ASK1, DASH complex subunit ASK1 in Saccharomyces cerevisiae

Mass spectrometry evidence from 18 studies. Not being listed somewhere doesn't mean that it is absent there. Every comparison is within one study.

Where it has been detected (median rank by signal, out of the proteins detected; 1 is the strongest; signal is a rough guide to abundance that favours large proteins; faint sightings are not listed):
- cultured cells; rank 2100 of 3900 (12 studies, middle half 1600 to 2200)
- colonies; rank 1700 of 2500 (1 study)

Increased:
- Saccharomyces cerevisiae P1 strain colonies grown 4 days on GMA medium; whi2 deletion vs wild type: 1.5x (n=3)
- Saccharomyces cerevisiae P1 strain colonies grown 4 days on GMA medium; psr1 psr2 double deletion vs wild type: 1.6x (n=3)

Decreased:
- soluble fraction of Saccharomyces cerevisiae cultures; 37 °C for 30 min then recovery at 25 °C vs 25 °C: 2.5x (n=3)

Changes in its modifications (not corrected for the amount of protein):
- S118 phosphorylation (P35734): W303 Saccharomyces cerevisiae cells synchronized in G1 with alpha factor and released; nocodazole mitotic arrest (90 min) vs early S-phase (30 min) after release from G1: 1.7x higher (n=3)
- S118 phosphorylation (P35734): Saccharomyces cerevisiae BY4741 cells; starvation vs exponential growth: 3.8x higher (n=2)
- S134 phosphorylation (P35734): Saccharomyces cerevisiae BY4741 cells; starvation vs exponential growth: 4.2x higher (n=2)
- S155 phosphorylation (P35734): Saccharomyces cerevisiae cells grown in SD medium; 8 days of starvation vs exponential growth, both untreated: 2.8x lower (n=3)
- S155 phosphorylation (P35734): Saccharomyces cerevisiae BY4741 cells; starvation vs exponential growth: 5.3x lower (n=2)
- S156 phosphorylation (P35734): Saccharomyces cerevisiae BY4741 cells; starvation vs exponential growth: 16x lower (n=2)
- S200 phosphorylation (P35734): Saccharomyces cerevisiae BY4741 cells; starvation vs exponential growth: 5.2x lower (n=2)
- S250 phosphorylation (P35734): Saccharomyces cerevisiae cells grown in synthetic dextrose complete medium; rapamycin for 1 h vs untreated, in npr1 deletion cells: 1.7x lower (n=3)
- S250 phosphorylation (P35734): W303 Saccharomyces cerevisiae cells synchronized in G1 with alpha factor and released; nocodazole mitotic arrest (90 min) vs early S-phase (30 min) after release from G1: 1.3x lower (n=3)
- S250 phosphorylation (P35734): Saccharomyces cerevisiae BY4741 cells; starvation vs exponential growth: 6.8x lower (n=2)
- T174 phosphorylation (P35734): Saccharomyces cerevisiae BY4741 cells; starvation vs exponential growth: quantified only in Exponential (n=2)
- T189 phosphorylation (P35734): Saccharomyces cerevisiae wild-type cells grown in synthetic dextrose complete medium; nitrogen starvation vs exponential growth, wild type: 1.6x lower (n=6)
- T276 phosphorylation (P35734): W303 Saccharomyces cerevisiae cells synchronized in G1 with alpha factor and released; nocodazole mitotic arrest (90 min) vs early S-phase (30 min) after release from G1: 1.7x higher (n=3)